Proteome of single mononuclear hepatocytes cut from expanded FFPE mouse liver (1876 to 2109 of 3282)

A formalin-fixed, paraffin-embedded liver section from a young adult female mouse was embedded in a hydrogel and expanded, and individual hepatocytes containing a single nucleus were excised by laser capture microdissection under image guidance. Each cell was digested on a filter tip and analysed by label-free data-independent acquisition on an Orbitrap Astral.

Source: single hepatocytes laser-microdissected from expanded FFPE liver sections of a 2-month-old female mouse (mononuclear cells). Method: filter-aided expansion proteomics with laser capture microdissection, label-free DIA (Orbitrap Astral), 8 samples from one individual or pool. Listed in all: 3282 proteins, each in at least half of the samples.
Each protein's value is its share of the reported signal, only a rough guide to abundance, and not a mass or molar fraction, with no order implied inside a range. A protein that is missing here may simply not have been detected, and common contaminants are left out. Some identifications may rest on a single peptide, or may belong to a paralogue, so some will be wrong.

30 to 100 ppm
- Abca6 (ATP-binding cassette sub-family A member 6) [Q8K441]
- Acot8 (Acyl-coenzyme A thioesterase 8) [P58137]
- Adss1 (Adenylosuccinate synthetase isozyme 1) [P28650]
- Afdn (Afadin) [Q9QZQ1]
- Afg3l1 (Mitochondrial inner membrane m-AAA protease component AFG3L1) [Q920A7]
- Akt2 (RAC-beta serine/threonine-protein kinase) [Q60823]
- Aldh1l2 (Mitochondrial 10-formyltetrahydrofolate dehydrogenase) [Q8K009]
- Amfr (E3 ubiquitin-protein ligase AMFR) [Q9R049]
- Anapc5 (Anaphase-promoting complex subunit 5) [Q8BTZ4]
- Ap3d1 (AP-3 complex subunit delta-1) [O54774]
- Apoa2 (Apolipoprotein A-II) [P09813]
- Apoc1 (Apolipoprotein C-I) [P34928]
- Apoh (Beta-2-glycoprotein 1) [Q01339]
- Aqp5 (Aquaporin-5) [Q9WTY4]
- Aqp9 (Aquaporin-9) [Q9JJJ3]
- Armc1 (Armadillo repeat-containing protein 1) [Q9D7A8]
- Aspscr1 (Tether containing UBX domain for GLUT4) [Q8VBT9]
- Atp6v1g1 (V-type proton ATPase subunit G 1) [Q9CR51]
- Aup1 (Lipid droplet-regulating VLDL assembly factor AUP1) [P70295]
- Bag6 (Large proline-rich protein BAG6) [Q9Z1R2]
- Bcas3 (BCAS3 microtubule associated cell migration factor) [Q8CCN5]
- Cacybp (Calcyclin-binding protein) [Q9CXW3]
- Calu (Calumenin) [O35887]
- Capns2 (Calpain small subunit 2) [Q9D7J7]
- Casp3 (Caspase-3) [P70677]
- Cd1d1 (Antigen-presenting glycoprotein CD1d1) [P11609]
- Cdh2 (Cadherin-2) [P15116]
- Cdv3 (Protein CDV3) [Q4VAA2]
- Cers2 (Ceramide synthase 2) [Q924Z4]
- Cfl2 (Cofilin-2) [P45591]
- Cldn3 (Claudin-3) [Q9Z0G9]
- Clic1 (Chloride intracellular channel protein 1) [Q9Z1Q5]
- Cobll1 (Cordon-bleu protein-like 1) [Q3UMF0]
- Col4a2 (Collagen alpha-2(IV) chain) [P08122]
- Col6a1 (Collagen alpha-1(VI) chain) [Q04857]
- Copg2 (Coatomer subunit gamma-2) [Q9QXK3]
- Cops5 (COP9 signalosome complex subunit 5) [O35864]
- Cops6 (COP9 signalosome complex subunit 6) [O88545]
- Cops7a (COP9 signalosome complex subunit 7a) [Q9CZ04]
- Cox7a2l (Cytochrome c oxidase subunit 7A2-like, mitochondrial) [Q61387]
- Creg1 (Protein CREG1) [O88668]
- Creld1 (Protein disulfide isomerase Creld1) [Q91XD7]
- Csnk1a1 (Casein kinase I isoform alpha) [Q8BK63]
- Ctbp1 (C-terminal-binding protein 1) [O88712]
- Cul5 (Cullin-5) [Q9D5V5]
- Dctn3 (Dynactin subunit 3) [Q9Z0Y1]
- Dhcr24 (Delta(24)-sterol reductase) [Q8VCH6]
- Diaph1 (Protein diaphanous homolog 1) [O08808]
- Dpm1 (Dolichol-phosphate mannosyltransferase subunit 1) [O70152]
- Dpm3 (Dolichol-phosphate mannosyltransferase subunit 3) [Q9D1Q4]
- Dpysl2 (Dihydropyrimidinase-related protein 2) [O08553]
- Ecpas (Proteasome adapter and scaffold protein ECM29) [Q6PDI5]
- Ecsit (Evolutionarily conserved signaling intermediate in Toll pathway, mitochondrial) [Q9QZH6]
- Eef1e1 (Eukaryotic translation elongation factor 1 epsilon-1) [Q9D1M4]
- Efl1 (Elongation factor-like GTPase 1) [Q8C0D5]
- Elovl5 (Very long chain fatty acid elongase 5) [Q8BHI7]
- Enpep (Glutamyl aminopeptidase) [P16406]
- Erh (Enhancer of rudimentary homolog) [P84089]
- Ero1b (ERO1-like protein beta) [Q8R2E9]
- Flad1 (FAD synthase) [Q8R123]
- Fmo3 (Flavin-containing monooxygenase 3) [P97501]
- Fscn1 (Fascin) [Q61553]
- G6pc1 (Glucose-6-phosphatase catalytic subunit 1) [P35576]
- Gaa (Lysosomal alpha-glucosidase) [P70699]
- Glg1 (Golgi apparatus protein 1) [Q61543]
- Gna11 (Guanine nucleotide-binding protein subunit alpha-11) [P21278]
- Gna13 (Guanine nucleotide-binding protein subunit alpha-13) [P27601]
- Gnai2 (Guanine nucleotide-binding protein G(i) subunit alpha-2) [P08752]
- Gsn (Gelsolin) [P13020]
- Gstm7 (Glutathione S-transferase Mu 7) [Q80W21]
- Gstt3 (Glutathione S-transferase theta-3) [Q99L20]
- Gusb (Beta-glucuronidase) [P12265]
- Hdgfl2 (Hepatoma-derived growth factor-related protein 2) [Q3UMU9]
- Hexb (Beta-hexosaminidase subunit beta) [P20060]
- Hnmt (Histamine N-methyltransferase) [Q91VF2]
- Hnrnpul1 (Heterogeneous nuclear ribonucleoprotein U-like protein 1) [Q8VDM6]
- Hsd17b6 (17-beta-hydroxysteroid dehydrogenase type 6) [Q9R092]
- Hsf4 (Heat shock factor protein 4) [Q9R0L1]
- Hspa13 (Heat shock 70 kDa protein 13) [Q8BM72]
- Htra2 (Serine protease HTRA2, mitochondrial) [Q9JIY5]
- Huwe1 (E3 ubiquitin-protein ligase HUWE1) [Q7TMY8]
- Igbp1 (Immunoglobulin-binding protein 1) [Q61249]
- Igtp (Immunity-related GTPase family M protein 3) [Q9DCE9]
- Inhca (Inhibitor of carbonic anhydrase) [Q9DBD0]
- Inpp1 (Inositol polyphosphate 1-phosphatase) [P49442]
- Irf3 (Interferon regulatory factor 3) [P70671]
- Isca2 (Iron-sulfur cluster assembly 2 homolog, mitochondrial) [Q9DCB8]
- Iscu (Iron-sulfur cluster assembly enzyme ISCU) [Q9D7P6]
- Itih2 (Inter-alpha-trypsin inhibitor heavy chain H2) [Q61703]
- Kdelr2 (ER lumen protein-retaining receptor 2) [Q9CQM2]
- Kdm1a (Lysine-specific histone demethylase 1A) [Q6ZQ88]
- L3hypdh (Trans-L-3-hydroxyproline dehydratase) [Q9CXA2]
- Lsm6 (U6 snRNA-associated Sm-like protein LSm6) [P62313]
- Lsm8 (U6 snRNA-associated Sm-like protein LSm8) [Q6ZWM4]
- Luc7l3 (Luc7-like protein 3) [Q5SUF2]
- Lyrm4 (LYR motif-containing protein 4) [Q8K215]
- Magoh/Magohb (Protein mago nashi homolog) [P61327]
- Maip1 (m-AAA protease-interacting protein 1, mitochondrial) [Q8BHE8]
- Mapk1 (Mitogen-activated protein kinase 1) [P63085]
- Mapk14 (Mitogen-activated protein kinase 14) [P47811]
- Mbnl2/Mbnl1 (Muscleblind-like protein 2) [Q8C181]
- Metap2 (Methionine aminopeptidase 2) [O08663]
- Miga2 (Mitoguardin 2) [Q8BK03]
- Mipep (Mitochondrial intermediate peptidase) [A6H611]
- Mlf2 (Myeloid leukemia factor 2) [Q99KX1]
- Mpo (Myeloperoxidase) [P11247]
- Mrpl1 (Large ribosomal subunit protein uL1m) [Q99N96]
- Mrpl18 (Large ribosomal subunit protein uL18m) [Q9CQL5]
- Mrpl22 (Large ribosomal subunit protein uL22m) [Q8BU88]
- Mrpl37 (Large ribosomal subunit protein mL37) [Q921S7]
- Mrps15 (Small ribosomal subunit protein uS15m) [Q9DC71]
- Mrps30 (Large ribosomal subunit protein mL65) [Q9D0G0]
- Msrb2 (Methionine-R-sulfoxide reductase B2, mitochondrial) [Q78J03]
- Mtap (S-methyl-5'-thioadenosine phosphorylase) [Q9CQ65]
- Mtatp6 (ATP synthase F(0) complex subunit a) [P00848]
- Mvk (Mevalonate kinase) [Q9R008]
- Myo1c (Unconventional myosin-Ic) [Q9WTI7]
- Nae1 (NEDD8-activating enzyme E1 regulatory subunit) [Q8VBW6]
- Naga (Alpha-N-acetylgalactosaminidase) [Q9QWR8]
- Nagk (N-acetyl-D-glucosamine kinase) [Q9QZ08]
- Ncstn (Nicastrin) [P57716]
- Ndufab1 (Acyl carrier protein, mitochondrial) [Q9CR21]
- Necap1 (Adaptin ear-binding coat-associated protein 1) [Q9CR95]
- Nhlrc2 (NHL repeat-containing protein 2) [Q8BZW8]
- Nmral1 (NmrA-like family domain-containing protein 1) [Q8K2T1]
- Npc1 (NPC intracellular cholesterol transporter 1) [O35604]
- Nudt12 (NAD-capped RNA hydrolase NUDT12) [Q9DCN1]
- Nudt21 (Cleavage and polyadenylation specificity factor subunit 5) [Q9CQF3]
- Nudt5 (ADP-sugar pyrophosphatase) [Q9JKX6]
- Nup155 (Nuclear pore complex protein Nup155) [Q99P88]
- Osbpl1a (Oxysterol-binding protein-related protein 1) [Q91XL9]
- Osbpl8 (Oxysterol-binding protein-related protein 8) [B9EJ86]
- Ostc (Oligosaccharyltransferase complex subunit OSTC) [Q78XF5]
- Pacsin2 (Protein kinase C and casein kinase substrate in neurons protein 2) [Q9WVE8]
- Palmd (Palmdelphin) [Q9JHU2]
- Pals2 (Protein PALS2) [Q9JLB0]
- Parp1 (Poly [ADP-ribose] polymerase 1) [P11103]
- Parp12 (Protein mono-ADP-ribosyltransferase PARP12) [Q8BZ20]
- Pdcd10 (Programmed cell death protein 10) [Q8VE70]
- Pdk2 ([Pyruvate dehydrogenase (acetyl-transferring)] kinase isozyme 2, mitochondrial) [Q9JK42]
- Pdxdc1 (Pyridoxal-dependent decarboxylase domain-containing protein 1) [Q99K01]
- Pef1 (Peflin) [Q8BFY6]
- Pex1 (Peroxisomal ATPase PEX1) [Q5BL07]
- Pex14 (Peroxisomal membrane protein PEX14) [Q9R0A0]
- Pex19 (Peroxisomal biogenesis factor 19) [Q8VCI5]
- Phkg2 (Phosphorylase b kinase gamma catalytic chain, liver/testis isoform) [Q9DB30]
- Pitrm1 (Presequence protease, mitochondrial) [Q8K411]
- Pkp2 (Plakophilin-2) [Q9CQ73]
- Pnpt1 (Polyribonucleotide nucleotidyltransferase 1, mitochondrial) [Q8K1R3]
- Polr2b (DNA-directed RNA polymerase II subunit RPB2) [Q8CFI7]
- Pon2 (Serum paraoxonase/arylesterase 2) [Q62086]
- Ppif (Peptidyl-prolyl cis-trans isomerase F, mitochondrial) [Q99KR7]
- Ppm1g (Protein phosphatase 1G) [Q61074]
- Ppme1 (Protein phosphatase methylesterase 1) [Q8BVQ5]
- Ppox (Protoporphyrinogen oxidase) [P51175]
- Ppp6c (Serine/threonine-protein phosphatase 6 catalytic subunit) [Q9CQR6]
- Ppt1 (Palmitoyl-protein thioesterase 1) [O88531]
- Prpf31 (U4/U6 small nuclear ribonucleoprotein Prp31) [Q8CCF0]
- Ptges2 (Prostaglandin E synthase 2) [Q8BWM0]
- Pygb (Glycogen phosphorylase, brain form) [Q8CI94]
- Q5EBG8 (Uncharacterized protein C1orf50 homolog)
- Q8VE95 (UPF0598 protein C8orf82 homolog)
- QNG1 (Queuosine 5'-phosphate N-glycosylase/hydrolase) [G3X8U3]
- Rab24 (Ras-related protein Rab-24) [P35290]
- Rab32 (Ras-related protein Rab-32) [Q9CZE3]
- Rab5a (Ras-related protein Rab-5A) [Q9CQD1]
- Rab8a (Ras-related protein Rab-8A) [P55258]
- Rac3/Rac1 (Ras-related C3 botulinum toxin substrate 3) [P60764]
- Ranbp2 (E3 SUMO-protein ligase RanBP2) [Q9ERU9]
- Rangap1 (Ran GTPase-activating protein 1) [P46061]
- Rbp1 (Retinol-binding protein 1) [Q00915]
- Rcc2 (Protein RCC2) [Q8BK67]
- Rnmt (mRNA cap guanine-N(7) methyltransferase) [Q9D0L8]
- Rps29 (Small ribosomal subunit protein uS14) [P62274]
- Rraga (Ras-related GTP-binding protein A) [Q80X95]
- Rsl1d1 (Ribosomal L1 domain-containing protein 1) [Q8BVY0]
- Rtn4 (Reticulon-4) [Q99P72]
- Rufy3 (Protein RUFY3) [Q9D394]
- Sart3 (Spliceosome associated factor 3, U4/U6 recycling protein) [Q9JLI8]
- Sec16b (Protein transport protein Sec16B) [Q91XT4]
- Septin11 (Septin-11) [Q8C1B7]
- Septin2 (Septin-2) [P42208]
- Serpinb5 (Serpin B5) [P70124]
- Sf3a2 (Splicing factor 3A subunit 2) [Q62203]
- Sf3b4 (Splicing factor 3B subunit 4) [Q8QZY9]
- Sfxn5 (Sideroflexin-5) [Q925N0]
- Skic8 (Superkiller complex protein 8) [Q9ERF3]
- Slc25a42 (Mitochondrial coenzyme A transporter SLC25A42) [Q8R0Y8]
- Slc6a12 (Sodium- and chloride-dependent betaine transporter) [P31651]
- Smap2 (Stromal membrane-associated protein 2) [Q7TN29]
- Smc3 (Structural maintenance of chromosomes protein 3) [Q9CW03]
- Snap47 (Synaptosomal-associated protein 47) [Q8R570]
- Snrnp70 (U1 small nuclear ribonucleoprotein 70 kDa) [Q62376]
- Snrpg (Small nuclear ribonucleoprotein G) [P62309]
- Sntb1 (Beta-1-syntrophin) [Q99L88]
- Sorbs2 (Sorbin and SH3 domain-containing protein 2) [Q3UTJ2]
- Srr (Serine racemase) [Q9QZX7]
- Srsf2 (Serine/arginine-rich splicing factor 2) [Q62093]
- Srsf5 (Serine/arginine-rich splicing factor 5) [O35326]
- Stx4 (Syntaxin-4) [P70452]
- Synj2bp (Synaptojanin-2-binding protein) [Q9D6K5]
- Tbcb (Tubulin-folding cofactor B) [Q9D1E6]
- Tbcel (Tubulin-specific chaperone cofactor E-like protein) [Q8C5W3]
- Tbrg4 (FAST kinase domain-containing protein 4) [Q91YM4]
- Tcerg1 (Transcription elongation regulator 1) [Q8CGF7]
- Tfr2 (Transferrin receptor protein 2) [Q9JKX3]
- Tjp1 (Tight junction protein 1) [P39447]
- Tm7sf2 (Delta(14)-sterol reductase TM7SF2) [Q71KT5]
- Tmem11 (Transmembrane protein 11, mitochondrial) [Q8BK08]
- Tmem126a (Transmembrane protein 126A) [Q9D8Y1]
- Tpd52l2 (Tumor protein D54) [Q9CYZ2]
- Trmt112 (Multifunctional methyltransferase subunit TRM112-like protein) [Q9DCG9]
- Tsn (Translin) [Q62348]
- Ttll12 (Tubulin--tyrosine ligase-like protein 12) [Q3UDE2]
- U2surp (U2 snRNP-associated SURP motif-containing protein) [Q6NV83]
- Uba6 (Ubiquitin-like modifier-activating enzyme 6) [Q8C7R4]
- Ube3a (Ubiquitin-protein ligase E3A) [O08759]
- Ubxn4 (UBX domain-containing protein 4) [Q8VCH8]
- Uchl4/Uchl3 (Ubiquitin carboxyl-terminal hydrolase isozyme L4) [P58321]
- Uck1 (Uridine-cytidine kinase 1) [P52623]
- Ufc1 (Ubiquitin-fold modifier-conjugating enzyme 1) [Q9CR09]
- Upb1 (Beta-ureidopropionase) [Q8VC97]
- Usp4 (Ubiquitin carboxyl-terminal hydrolase 4) [P35123]
- Usp47 (Ubiquitin carboxyl-terminal hydrolase 47) [Q8BY87]
- Uvrag (UV radiation resistance-associated protein) [Q8K245]
- Vamp7 (Vesicle-associated membrane protein 7) [P70280]
- Vnn1 (Pantetheinase) [Q9Z0K8]
- Vps13c (Intermembrane lipid transfer protein VPS13C) [Q8BX70]
- Wars1 (Tryptophan--tRNA ligase, cytoplasmic) [P32921]
- Wdr82 (WD repeat-containing protein 82) [Q8BFQ4]
- Wdr91 (WD repeat-containing protein 91) [Q7TMQ7]
- Ythdf3 (YTH domain-containing family protein 3) [Q8BYK6]
- Zc3hav1 (Zinc finger CCCH-type antiviral protein 1) [Q3UPF5]
- Zmpste24 (CAAX prenyl protease 1 homolog) [Q80W54]